Lipids detected in honey bee (Apis mellifera) eggs from a second British Columbia apiary in mid-May

Freshly laid honey bee eggs were collected in mid-May from field colonies of a second British Columbia beekeeper, with ten eggs pooled per sample. Lipids were recovered in the upper phase of a methanol/MTBE extraction and analysed by reversed-phase LC-MS in positive mode. The survey was designed to see how season and naturally occurring queen virus infections relate to egg composition.

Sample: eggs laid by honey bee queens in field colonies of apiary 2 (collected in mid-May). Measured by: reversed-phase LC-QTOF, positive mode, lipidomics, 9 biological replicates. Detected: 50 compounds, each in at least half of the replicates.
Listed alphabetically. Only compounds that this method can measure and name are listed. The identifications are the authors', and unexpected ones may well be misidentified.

- Adrenic acid
- Arachidic acid
- Behenic acid
- Brassidic acid
- CAR 10:1
- CAR 15:0;O
- CAR 24:1
- Cer 18:0;O2/18:1
- DG 14:1_20:0
- DG 16:0_18:0
- DG 18:0_18:0
- Eicosanedioic acid
- Ethyl palmitate
- FA 12:1
- FA 15:1
- FA 16:1
- FA 19:1
- FAHFA 16:0/10-O-16:0
- Glucosylsphingosine
- Hexadecanedioic acid
- Hydroxydocosanoic acid
- Hydroxyicosanoic acid
- Hydroxypristanic acid
- Isopalmitic acid
- LPC 16:0
- LPC 16:1
- LPC 18:1
- LPE 18:1
- MG 14:0
- MG 16:0
- MG 18:0
- MG 18:1
- MG 20:0
- MG O-18:0
- MG P-18:0
- Nonadecanoic acid
- Palmitic acid
- PC 16:0/16:1
- PC 16:0/18:1
- PC 18:0/18:1
- PC 18:1/18:1
- PE 16:0/20:1
- PE 20:1_14:0
- PE 20:2_16:0
- PE P-16:0/20:4
- SM
- SM 16:1;O2/22:0
- Stearic acid
- TG 14:0_18:1_14:0
- TG 16:0_14:0_18:1

Detected classes include phosphatidylcholines and phosphatidylethanolamines, lysophospholipids, mono-, di- and triacylglycerols, free fatty acids and acylcarnitines. Identifications rest on database matching, so exact chain composition is uncertain.